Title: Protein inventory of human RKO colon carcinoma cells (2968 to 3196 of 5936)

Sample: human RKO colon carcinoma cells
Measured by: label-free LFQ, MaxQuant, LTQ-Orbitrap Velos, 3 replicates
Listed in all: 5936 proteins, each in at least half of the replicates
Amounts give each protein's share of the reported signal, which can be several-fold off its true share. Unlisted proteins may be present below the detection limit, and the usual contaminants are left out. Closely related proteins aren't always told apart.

symbol	protein_name	abundance (ppm)	found_in
RRP7A	Ribosomal RNA-processing protein 7 homolog A	50	3/3
DPYSL5	Dihydropyrimidinase-related protein 5	50	2/3
NCOA7	Nuclear receptor coactivator 7	50	3/3
DNAJB12	DnaJ homolog subfamily B member 12	50	3/3
UBFD1	Ubiquitin domain-containing protein UBFD1	50	3/3
MSRA	Mitochondrial peptide methionine sulfoxide reductase	50	3/3
VPS33A	Vacuolar protein sorting-associated protein 33A	50	3/3
VASP	Vasodilator-stimulated phosphoprotein	50	3/3
CHMP3	Charged multivesicular body protein 3	50	3/3
TOM1L1	TOM1-like protein 1	50	3/3
CDK6	Cyclin-dependent kinase 6	50	3/3
NARS2	Asparaginyl-tRNA synthetase	49	3/3
HDAC2	Histone deacetylase 2	49	3/3
STAG1	Cohesin subunit SA-1	49	3/3
EPB41L1	Band 4.1-like protein 1	49	3/3
TERF1	Telomeric repeat-binding factor 1	49	3/3
ARL2	ADP-ribosylation factor-like protein 2	49	3/3
AP3B1	AP-3 complex subunit beta-1	49	3/3
AKTIP	AKT-interacting protein	49	3/3
ISCA2	Iron-sulfur cluster assembly 2 homolog, mitochondrial	49	3/3
MRE11	Double-strand break repair protein MRE11	49	3/3
LAMTOR3	Ragulator complex protein LAMTOR3	49	3/3
ALDH4A1	Delta-1-pyrroline-5-carboxylate dehydrogenase, mitochondrial	49	3/3
TPRG1L	Tumor protein p63-regulated gene 1-like protein	49	3/3
SEC14L2	Putative uncharacterized protein SEC14L2	49	2/3
CNN3	Calponin-3	49	3/3
MRPL50	Large ribosomal subunit protein mL50	49	3/3
MRPL2	Large ribosomal subunit protein uL2m	49	3/3
DCUN1D1	DCN1-like protein 1	49	2/3
ARHGAP5	Rho GTPase-activating protein 5	49	3/3
BUB1B	Mitotic checkpoint serine/threonine-protein kinase BUB1 beta	49	3/3
TTC19	Tetratricopeptide repeat protein 19, mitochondrial	49	3/3
WRN	Bifunctional 3'-5' exonuclease/ATP-dependent helicase WRN	49	3/3
HEXIM1	Protein HEXIM1	49	3/3
GSTT1	Glutathione S-transferase theta-1	49	3/3
CYFIP2	Cytoplasmic FMR1-interacting protein 2	49	3/3
DNMBP	Dynamin-binding protein	49	3/3
BUD31	Protein BUD31 homolog	48	3/3
ZEB1	Zinc finger E-box-binding homeobox 1	48	3/3
TRAF2	TNF receptor-associated factor 2	48	3/3
UQCRH	Cytochrome b-c1 complex subunit 6, mitochondrial	48	3/3
AKAP9	A-kinase anchor protein 9	48	3/3
GIT1	ARF GTPase-activating protein GIT1	48	3/3
ATP5F1D	ATP synthase F(1) complex subunit delta, mitochondrial	48	2/3
EEF1AKMT1	EEF1A lysine methyltransferase 1	48	2/3
CCDC51	Mitochondrial potassium channel	48	3/3
NADK2	NAD kinase 2, mitochondrial	48	3/3
NFU1	NFU1 iron-sulfur cluster scaffold homolog, mitochondrial	48	3/3
NCSTN	Nicastrin	48	3/3
RNF114	E3 ubiquitin-protein ligase RNF114	48	3/3
FYCO1	FYVE and coiled-coil domain-containing protein 1	48	3/3
EIF1B	Eukaryotic translation initiation factor 1b	48	3/3
ANKRD13A	Ankyrin repeat domain-containing protein 13A	48	3/3
KIF3B	Kinesin-like protein KIF3B	48	3/3
IMUP	Immortalization up-regulated protein	48	2/3
VPS33B	Vacuolar protein sorting-associated protein 33B	48	3/3
TOE1	Target of EGR1 protein 1	48	3/3
XPC	DNA repair protein complementing XP-C cells	48	3/3
SNRPB2	U2 small nuclear ribonucleoprotein B''	48	3/3
RNASEH2B	Ribonuclease H2 subunit B	48	3/3
DPY30	Protein dpy-30 homolog	48	2/3
SLC33A1	Acetyl-coenzyme A transporter 1	48	3/3
RBM34	RNA-binding protein 34	47	3/3
ADPRS	ADP-ribosylhydrolase ARH3	47	3/3
NDUFB1	NADH dehydrogenase [ubiquinone] 1 beta subcomplex subunit 1	47	3/3
OSBPL9	Oxysterol-binding protein-related protein 9	47	3/3
EIPR1	EARP and GARP complex-interacting protein 1	47	3/3
PFDN4	Prefoldin subunit 4	47	3/3
ROCK1	Rho-associated protein kinase 1	47	3/3
FN3K	Fructosamine-3-kinase	47	3/3
MRPL58	Large ribosomal subunit protein mL62	47	3/3
MOB1A	MOB kinase activator 1A	47	3/3
TOR1A	Torsin-1A	47	3/3
USP36	Ubiquitin carboxyl-terminal hydrolase 36	47	3/3
RASA2	Ras GTPase-activating protein 2	47	3/3
BCL10	B-cell lymphoma/leukemia 10	47	2/3
PCNX3	Pecanex-like protein 3	47	2/3
ATM	Serine-protein kinase ATM	47	3/3
KDSR	3-ketodihydrosphingosine reductase	47	3/3
ILVBL	2-hydroxyacyl-CoA lyase 2	47	3/3
PRXL2A	Peroxiredoxin-like 2A	47	3/3
VPS25	Vacuolar protein-sorting-associated protein 25	47	3/3
INTS1	Integrator complex subunit 1	47	3/3
ASAH1	Acid ceramidase	47	3/3
SEC11A	Signal peptidase complex catalytic subunit SEC11A	47	3/3
CDC37L1	Hsp90 co-chaperone Cdc37-like 1	47	3/3
SOAT1	Sterol O-acyltransferase 1	47	3/3
TAF2	Transcription initiation factor TFIID subunit 2	47	3/3
RETSAT	All-trans-retinol 13,14-reductase	47	3/3
ACTR5	Actin-related protein 5	47	3/3
ATP6V0A1	V-type proton ATPase 116 kDa subunit a 1	47	3/3
CNOT2	CCR4-NOT transcription complex subunit 2	47	3/3
UBLCP1	Ubiquitin-like domain-containing CTD phosphatase 1	46	3/3
MRPL47	Large ribosomal subunit protein uL29m	46	3/3
RMDN3	Regulator of microtubule dynamics protein 3	46	3/3
OS9	Protein OS-9	46	3/3
GLRX5	Glutaredoxin-related protein 5, mitochondrial	46	3/3
NCAPH	Condensin complex subunit 2	46	3/3
PPP1R11	E3 ubiquitin-protein ligase PPP1R11	46	3/3
METTL16	RNA N(6)-adenosine-methyltransferase METTL16	46	3/3
BORCS5	BLOC-1-related complex subunit 5	46	3/3
PM20D2	Xaa-Arg dipeptidase	46	3/3
SMARCAD1	SWI/SNF-related matrix-associated actin-dependent regulator of chromatin subfamily A containing DEAD/H box 1	46	3/3
MAIP1	m-AAA protease-interacting protein 1, mitochondrial	46	3/3
ABHD12	Lysophosphatidylserine lipase ABHD12	46	3/3
ASB6	Ankyrin repeat and SOCS box protein 6	46	3/3
SHC1	SHC-transforming protein 1	46	3/3
SETD1A	Histone-lysine N-methyltransferase SETD1A	46	3/3
PRIM1	DNA primase small subunit	46	3/3
EEFSEC	Selenocysteine-specific elongation factor	46	3/3
B3GLCT	Beta-1,3-glucosyltransferase	46	3/3
CAMK2D	Calcium/calmodulin-dependent protein kinase type II subunit delta	46	3/3
MAP1LC3B2/MAP1LC3B	Microtubule-associated protein 1 light chain 3 beta 2	46	2/3
SNX12	Sorting nexin-12	46	3/3
SSR1	Translocon-associated protein subunit alpha	46	2/3
RAVER1	Ribonucleoprotein PTB-binding 1	46	3/3
WDR46	WD repeat-containing protein 46	46	3/3
SNX8	Sorting nexin-8	46	3/3
PTPN2	Tyrosine-protein phosphatase non-receptor type 2	46	3/3
POLDIP3	Polymerase delta-interacting protein 3	46	3/3
ZZEF1	Zinc finger ZZ-type and EF-hand domain-containing protein 1	46	3/3
INPPL1	Phosphatidylinositol 3,4,5-trisphosphate 5-phosphatase 2	45	3/3
LRRC8C	Volume-regulated anion channel subunit LRRC8C	45	3/3
NDOR1	NADPH-dependent diflavin oxidoreductase 1	45	3/3
LEMD3	Inner nuclear membrane protein Man1	45	3/3
SRCAP	Helicase SRCAP	45	3/3
RAB29	Ras-related protein Rab-7L1	45	3/3
SOS1	Son of sevenless homolog 1	45	3/3
BRD2	Bromodomain-containing protein 2	45	3/3
ING5	Inhibitor of growth protein 5	45	2/3
CHPF	Chondroitin sulfate synthase 2	45	3/3
IP6K1	Inositol hexakisphosphate kinase 1	45	3/3
ARL6IP5	PRA1 family protein 3	45	2/3
MALT1	Mucosa-associated lymphoid tissue lymphoma translocation protein 1	45	3/3
GCSH	Glycine cleavage system H protein, mitochondrial	45	2/3
DCTN4	Dynactin subunit 4	45	3/3
UNC119B	Protein unc-119 homolog B	45	3/3
NUP35	Nucleoporin NUP35	45	3/3
GABPA	GA-binding protein alpha chain	45	3/3
TCF25	Ribosome quality control complex subunit TCF25	45	3/3
PDZD8	PDZ domain-containing protein 8	45	3/3
SNX1	Sorting nexin-1	45	3/3
ZC3H18	Zinc finger CCCH domain-containing protein 18	45	3/3
NOCT	Nocturnin	45	3/3
LPIN1	Phosphatidate phosphatase LPIN1	45	3/3
TMEM33	Transmembrane protein 33	45	3/3
TMED4	Transmembrane emp24 domain-containing protein 4	45	3/3
PIGK	GPI-anchor transamidase	45	3/3
NCDN	Neurochondrin	45	3/3
PHAX	Phosphorylated adapter RNA export protein	45	3/3
KIF1C	Kinesin-like protein KIF1C	45	3/3
OAS3	2'-5'-oligoadenylate synthase 3	45	3/3
NEDD4L	E3 ubiquitin-protein ligase NEDD4-like	45	3/3
HBS1L	HBS1-like protein	45	3/3
STUB1	E3 ubiquitin-protein ligase CHIP	45	3/3
PRP4K	Serine/threonine-protein kinase PRP4 homolog	45	3/3
CTBP2	C-terminal-binding protein 2	45	3/3
SMARCD2	SWI/SNF-related matrix-associated actin-dependent regulator of chromatin subfamily D member 2	44	3/3
CLPTM1L	Lipid scramblase CLPTM1L	44	3/3
IRGQ	Immunity-related GTPase family Q protein	44	3/3
ADI1	Acireductone dioxygenase	44	3/3
TMCO1	Calcium load-activated calcium channel	44	2/3
RIPK1	Receptor-interacting serine/threonine-protein kinase 1	44	3/3
VARS2	Valine--tRNA ligase, mitochondrial	44	3/3
TRIM26	Tripartite motif-containing protein 26	44	3/3
PHC2	Polyhomeotic-like protein 2	44	3/3
DNASE2	Deoxyribonuclease-2-alpha	44	3/3
CD44	CD44 antigen	44	3/3
SRXN1	Sulfiredoxin-1	44	3/3
UNK	RING finger protein unkempt homolog	44	2/3
MRPL24	Large ribosomal subunit protein uL24m	44	3/3
NDUFS5	NADH dehydrogenase [ubiquinone] iron-sulfur protein 5	44	3/3
ERC1	ELKS/Rab6-interacting/CAST family member 1	44	3/3
GMPR	GMP reductase 1	44	2/3
STAMBP	STAM-binding protein	44	3/3
GPATCH8	G patch domain-containing protein 8	44	3/3
CBR3	Carbonyl reductase [NADPH] 3	44	3/3
SLC7A5	Large neutral amino acids transporter small subunit 1	44	3/3
TCF20	Transcription factor 20	44	3/3
TRMT112	Multifunctional methyltransferase subunit TRM112-like protein	44	3/3
AAGAB	Alpha- and gamma-adaptin-binding protein p34	44	3/3
KPNA6	Importin subunit alpha-7	43	3/3
ARHGAP22	Rho GTPase-activating protein 22	43	3/3
TMEM192	Transmembrane protein 192	43	3/3
RXRB	Retinoic acid receptor RXR-beta	43	3/3
CUL5	Cullin-5	43	3/3
TAOK1	Serine/threonine-protein kinase TAO1	43	3/3
NENF	Neudesin	43	3/3
DDX55	ATP-dependent RNA helicase DDX55	43	3/3
MRPS24	Small ribosomal subunit protein uS3m	43	3/3
RXRA/RXRG	Retinoic acid receptor RXR-alpha	43	3/3
LENG8	Leukocyte receptor cluster member 8	43	3/3
SCRN3	Secernin-3	43	3/3
TRIP4	Activating signal cointegrator 1	43	3/3
SMYD5	Protein-lysine N-trimethyltransferase SMYD5	43	3/3
CANT1	Soluble calcium-activated nucleotidase 1	43	3/3
ST7	Suppressor of tumorigenicity 7 protein	43	3/3
CABIN1	Calcineurin-binding protein cabin-1	43	3/3
ANAPC2	Anaphase-promoting complex subunit 2	43	3/3
MAD1L1	Mitotic spindle assembly checkpoint protein MAD1	43	3/3
Q5DNC6	Ser/thr protein kinase Emk1/MARK2 isoform EMK1A	43	3/3
SLC4A2	Anion exchange protein 2	43	3/3
TBCEL	Tubulin-specific chaperone cofactor E-like protein	43	3/3
GALNT2	Polypeptide N-acetylgalactosaminyltransferase 2	43	3/3
SDHC	Succinate dehydrogenase cytochrome b560 subunit, mitochondrial	43	3/3
PHF3	PHD finger protein 3	42	3/3
FARS2	Phenylalanine--tRNA ligase, mitochondrial	42	3/3
NFKBIB	NF-kappa-B inhibitor beta	42	2/3
PSMD9	26S proteasome non-ATPase regulatory subunit 9	42	3/3
MED9	Mediator of RNA polymerase II transcription subunit 9	42	3/3
HELLS	Lymphoid-specific helicase	42	3/3
ARMC6	Armadillo repeat-containing protein 6	42	3/3
IKBKB	Inhibitor of nuclear factor kappa-B kinase subunit beta	42	3/3
PIK3R4	Phosphoinositide 3-kinase regulatory subunit 4	42	3/3
RNF126	E3 ubiquitin-protein ligase RNF126	42	3/3
PRMT7	Protein arginine N-methyltransferase 7	42	3/3
STX12	Syntaxin-12	42	3/3
NCAPD3	Condensin-2 complex subunit D3	42	3/3
IKBKG	NF-kappa-B essential modulator	42	3/3
DERA	Deoxyribose-phosphate aldolase	42	3/3
RBMX2	RNA-binding motif protein, X-linked 2	42	3/3
MAK16	Protein MAK16 homolog	42	3/3
RPAP1	RNA polymerase II-associated protein 1	42	3/3
MYO1E	Unconventional myosin-Ie	42	3/3
NSRP1	Nuclear speckle splicing regulatory protein 1	42	3/3
TACC2	Transforming acidic coiled-coil-containing protein 2	42	3/3
ERBIN	Erbin	42	3/3
CDR2L	Cerebellar degeneration-related protein 2-like	42	3/3
SUGP1	SURP and G-patch domain-containing protein 1	42	3/3